tef1a2 (translation elongation factor aEF-1 alpha / peptide chain release factor aRF-3), Haloferax volcanii [HVO_2413]

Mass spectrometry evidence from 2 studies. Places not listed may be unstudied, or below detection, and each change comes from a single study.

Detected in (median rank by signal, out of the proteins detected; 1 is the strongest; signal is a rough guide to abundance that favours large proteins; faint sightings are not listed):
* cultured cells	rank 510 of 2200 (1 study)

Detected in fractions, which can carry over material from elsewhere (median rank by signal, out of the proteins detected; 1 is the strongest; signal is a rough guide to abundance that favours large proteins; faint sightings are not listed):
* cultured cells, soluble fraction	rank 160 of 2200 (1 study)
* cultured cells, membranes	rank 190 of 2200 (1 study)